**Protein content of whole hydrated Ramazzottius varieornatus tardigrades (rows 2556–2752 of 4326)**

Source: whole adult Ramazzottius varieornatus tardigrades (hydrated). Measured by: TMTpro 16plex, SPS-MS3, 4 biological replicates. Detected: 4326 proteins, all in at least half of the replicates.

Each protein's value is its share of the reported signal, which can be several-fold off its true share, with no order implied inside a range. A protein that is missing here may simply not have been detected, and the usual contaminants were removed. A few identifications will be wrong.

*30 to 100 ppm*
- cox2 (Cytochrome c oxidase subunit 2)
- RvY_00230-1 (N-terminal amino-acid N(alpha)-acetyltransferase NatA)
- RvY_00727-1 (Peptidase M14 carboxypeptidase A domain-containing protein)
- RvY_00907 (Tim44-like domain-containing protein)
- RvY_00967-1 (Cleavage and polyadenylation specificity factor subunit 2)
- RvY_01047-1 (HTH OST-type domain-containing protein)
- RvY_01085-1 (Ig-like domain-containing protein)
- RvY_01324-1 (Spaetzle domain-containing protein)
- RvY_01364-1 (Splicing factor 45)
- RvY_01506-1 (SID1 transmembrane family member 1)
- RvY_01555-1 (Adenylosuccinate lyase)
- RvY_01713-1 (Elongator complex protein 5)
- RvY_01882-1 (Serine aminopeptidase S33 domain-containing protein)
- RvY_02173-1 (Uncharacterized protein)
- RvY_02283-1 (RRM domain-containing protein)
- RvY_02449-1 (Uncharacterized protein)
- RvY_02559-1 (HEAT repeat-containing protein 5B)
- RvY_02560-1 (Bms1-type G domain-containing protein)
- RvY_02592-1 (t-SNARE coiled-coil homology domain-containing protein)
- RvY_02653-1 (Uncharacterized protein)
- RvY_02699 (Major facilitator superfamily (MFS) profile domain-containing protein)
- RvY_03177-1 (SURF1-like protein)
- RvY_03323-1 (C2H2-type domain-containing protein)
- RvY_03415-1 (TROVE domain-containing protein)
- RvY_03435-1 (Tudor domain-containing protein)
- RvY_03915-1 (Uncharacterized protein)
- RvY_03922-1 (Peptidase S1 domain-containing protein)
- RvY_03955-1 (GPI transamidase component PIG-T)
- RvY_04041-1 (Peptidase S1 domain-containing protein)
- RvY_04160-1 (Ornithine aminotransferase)
- RvY_04366-1 (Proline-rich protein PRCC)
- RvY_04403-1 (AMP-dependent synthetase/ligase domain-containing protein)
- RvY_04448-1 (Lipase domain-containing protein)
- RvY_04463-1 (Apolipoprotein D)
- RvY_04524-1 (Sulfatase N-terminal domain-containing protein)
- RvY_04528-1 (Uncharacterized protein)
- RvY_04668-1 (A20-type domain-containing protein)
- RvY_04824-1 (NEDD8-activating enzyme E1 catalytic subunit)
- RvY_04926-1 (RRM domain-containing protein)
- RvY_04977-1 (Transmembrane 9 superfamily member)
- RvY_04984 (Unconventional myosin-XV)
- RvY_05077-1 (Nuclear pore complex protein)
- RvY_05152-1 (CP-type G domain-containing protein)
- RvY_05288-1 (Uncharacterized protein)
- RvY_05305-1 (Uncharacterized protein)
- RvY_05407-1 (39S ribosomal protein L10, mitochondrial)
- RvY_05551-1 (28S ribosomal protein S18b, mitochondrial)
- RvY_05597-1 (Protein MON2 homolog)
- RvY_05604-1 (Serine aminopeptidase S33 domain-containing protein)
- RvY_05698-1 (Phosphate transporter)
- RvY_05797-1 (Glycylpeptide N-tetradecanoyltransferase)
- RvY_05812-1 (Defective in cullin neddylation protein)
- RvY_05828-1 (Phosducin thioredoxin-like domain-containing protein)
- RvY_05841-1 (Uncharacterized protein)
- RvY_05937-1 (Chitin-binding type-2 domain-containing protein)
- RvY_06092-1 (GTP cyclohydrolase 1)
- RvY_06173-1 (Chromo domain-containing protein)
- RvY_06252 (Uncharacterized protein)
- RvY_06264-1 (S1 motif domain-containing protein)
- RvY_06291-1 (Glutathione S-transferase omega)
- RvY_06426-1 (V-SNARE coiled-coil homology domain-containing protein)
- RvY_06444-1 (Dynactin subunit 4)
- RvY_06555-1 (RRM domain-containing protein)
- RvY_06627-1 (Transmembrane protein 256 homolog)
- RvY_06645-1 (Synaptosomal-associated protein)
- RvY_06737 (Sodium/potassium-transporting ATPase subunit alpha)
- RvY_06843 (VPS35 endosomal protein-sorting factor-like)
- RvY_06937 (Metalloendopeptidase)
- RvY_06976 (Complex 1 LYR protein domain-containing protein)
- RvY_07051-1 (Uncharacterized protein)
- RvY_07345-1 (Uncharacterized protein)
- RvY_07359-1 (Cell division protein kinase 5)
- RvY_07375-1 (2Fe-2S ferredoxin-type domain-containing protein)
- RvY_07544-1 (Fe2OG dioxygenase domain-containing protein)
- RvY_07636-1 (3-beta hydroxysteroid dehydrogenase/isomerase domain-containing protein)
- RvY_07646-1 (Uncharacterized protein)
- RvY_07706-1 (Coatomer subunit zeta)
- RvY_07726-1 (inositol-phosphate phosphatase)
- RvY_07734-1 (NudC domain-containing protein 1)
- RvY_08047-1 (Small ribosomal subunit protein uS7m)
- RvY_08059-1 (Uncharacterized protein)
- RvY_08116 (CCR4-NOT transcription complex subunit 3)
- RvY_08227 (Uncharacterized protein)
- RvY_08386-1 (Choline O-acetyltransferase)
- RvY_08616 (Uncharacterized protein)
- RvY_08633-1 (Mitochondrial import inner membrane translocase subunit TIM17)
- RvY_08698-1 (Reelin domain-containing protein)
- RvY_08746-1 (Cell cycle control protein 50A)
- RvY_08814-1 (28S ribosomal protein S36, mitochondrial)
- RvY_08850-1 (HTH La-type RNA-binding domain-containing protein)
- RvY_08901-1 (Delta-aminolevulinic acid dehydratase)
- RvY_08922-1 (UEV domain-containing protein)
- RvY_08938-1 (Torsin-1A C-terminal domain-containing protein)
- RvY_08958-1 (FH2 domain-containing protein)
- RvY_09069-1 (Protein FAM136A)
- RvY_09227-1 (Pre-mRNA-processing factor 17)
- RvY_09277 (Exportin-4)
- RvY_09346-1 (U1 small nuclear ribonucleoprotein 70 kDa)
- RvY_09397-1 (ASD2 domain-containing protein)
- RvY_09426-1 (Prokaryotic-type class I peptide chain release factors domain-containing protein)
- RvY_09442-1 (Adenosine kinase)
- RvY_09526-1 (Small ribosomal subunit protein uS10 domain-containing protein)
- RvY_09554-1 (Tetraspanin)
- RvY_09559-1 (VASt domain-containing protein)
- RvY_09629-1 (TNase-like domain-containing protein)
- RvY_09765-1 (ZP domain-containing protein)
- RvY_09863-1 (DZF domain-containing protein)
- RvY_09896-1 (Small ribosomal subunit protein uS5m)
- RvY_09936-1 (Splicing factor 3B subunit 1 domain-containing protein)
- RvY_10035-1 (Uncharacterized protein)
- RvY_10185-1 (Reticulon domain-containing protein)
- RvY_10223-1 (Thioredoxin domain-containing protein)
- RvY_10246-1 (Proliferating cell nuclear antigen)
- RvY_10247-1 (Transmembrane protein 177)
- RvY_10279-1 (SET domain-containing protein)
- RvY_10361-1 (D-3-phosphoglycerate dehydrogenase)
- RvY_10402 (Small ribosomal subunit protein bS6m)
- RvY_10462-1 (U2A/phosphoprotein 32 family A C-terminal domain-containing protein)
- RvY_10521 (Solute carrier family 15 member 2)
- RvY_10526-1 (JmjC domain-containing protein)
- RvY_10606-1 (Thioredoxin domain-containing protein 17)
- RvY_10671 (Phosphodiesterase)
- RvY_10727-1 (Uncharacterized protein)
- RvY_10835-1 (EF-hand domain-containing protein)
- RvY_11417-1 (Metalloendopeptidase)
- RvY_11638-1 (EF-hand domain-containing protein)
- RvY_12559-1 (GPI transamidase component PIG-S)
- RvY_12597-1 (N-lysine methyltransferase)
- RvY_12823 (Calponin-homology (CH) domain-containing protein)
- RvY_12857-1 (RING-type domain-containing protein)
- RvY_12903-1 (tryptophan--tRNA ligase)
- RvY_12974-1 (Uncharacterized protein)
- RvY_13113-1 (Uncharacterized protein)
- RvY_13119 (FERM domain-containing protein)
- RvY_13201 (Exonuclease domain-containing protein)
- RvY_13251-1 (Pyridoxal kinase)
- RvY_13281-1 (Uncharacterized protein)
- RvY_13377-1 (DOMON domain-containing protein)
- RvY_13468-1 (N-acetyltransferase domain-containing protein)
- RvY_13528-1 (Cwf19-like C-terminal domain-containing protein)
- RvY_13572-1 (Cytochrome b5 heme-binding domain-containing protein)
- RvY_13585-1 (Kynurenine 3-monooxygenase)
- RvY_13784-1 (OTU domain-containing protein)
- RvY_13815-1 (Uncharacterized protein)
- RvY_13976-1 (Uncharacterized protein)
- RvY_14008-1 (Elongator complex protein 3)
- RvY_14215-1 (Rab-like protein 6)
- RvY_14326-1 (Serine aminopeptidase S33 domain-containing protein)
- RvY_14519-1 (Reticulon-like protein)
- RvY_14593-1 (Putative auto-transporter adhesin head GIN domain-containing protein)
- RvY_14685-1 (phosphorylase kinase)
- RvY_14933 (Uncharacterized protein)
- RvY_14960-1 (1-acyl-sn-glycerol-3-phosphate acyltransferase)
- RvY_14985-1 (Complement Clr-like EGF domain-containing protein)
- RvY_15020 (Dihydroorotate dehydrogenase (quinone), mitochondrial)
- RvY_15195-1 (E3 ubiquitin-protein ligase)
- RvY_15329-1 (Uncharacterized protein)
- RvY_15437-1 (Ras-related protein Rab-35)
- RvY_15505-1 (Uncharacterized protein)
- RvY_15595 (GP-PDE domain-containing protein)
- RvY_15596-1 (Large ribosomal subunit protein mL49)
- RvY_15647-1 (HECT domain-containing protein)
- RvY_15875-1 (small monomeric GTPase)
- RvY_15894 (GHMP kinase N-terminal domain-containing protein)
- RvY_15923 (DUF1907 domain-containing protein)
- RvY_15975-1 (nicotinamidase)
- RvY_16262-1 (Tubulin-specific chaperone D)
- RvY_16293-1 (Metalloendopeptidase)
- RvY_16385-1 (t-SNARE coiled-coil homology domain-containing protein)
- RvY_16400 (Calcineurin-like phosphoesterase domain-containing protein)
- RvY_16412-1 (DNA polymerase)
- RvY_16446 (glutathione transferase)
- RvY_16526-1 (Ribosome biogenesis protein BRX1 homolog)
- RvY_16588-1 (Coiled-coil domain-containing protein 6)
- RvY_16713 (Sulfotransferase domain-containing protein)
- RvY_17037-1 (J domain-containing protein)
- RvY_17120 (diphosphoinositol-polyphosphate diphosphatase)
- RvY_17190-1 (Uncharacterized protein)
- RvY_17288-1 (NADH dehydrogenase [ubiquinone] 1 alpha subcomplex subunit 11)
- RvY_17563 (Sulfhydryl oxidase)
- RvY_17706-1 (Ribosomal protein L7/L12 C-terminal domain-containing protein)
- RvY_17807 (long-chain-fatty-acid--CoA ligase)
- RvY_17894-1 (Hemerythrin-like domain-containing protein)
- RvY_17942-1 (Spatacsin C-terminal domain-containing protein)
- RvY_18327-1 (Cation-transporting ATPase)
- RvY_18336-1 (BTB domain-containing protein)
- RvY_18392-1 (LRRCT domain-containing protein)
- RvY_18460-1 (Uncharacterized protein)
- RvY_18562-1 (Inositol-tetrakisphosphate 1-kinase)
- RvY_18568-1 (CDP-diacylglycerol--glycerol-3-phosphate 3-phosphatidyltransferase)
- RvY_18952-1 (Aminoacyl-transfer RNA synthetases class-II family profile domain-containing protein)
- RvY_18975-1 (A-kinase anchor protein 2 C-terminal domain-containing protein)

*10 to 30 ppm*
- RvY_00577-1 (RRM domain-containing protein)
- RvY_00615-1 (Nudix hydrolase domain-containing protein)
- RvY_15374-1 (Major facilitator superfamily (MFS) profile domain-containing protein)
- RvY_15889-1 (G protein-coupled receptor kinase)
- RvY_17705-1 (GP-PDE domain-containing protein)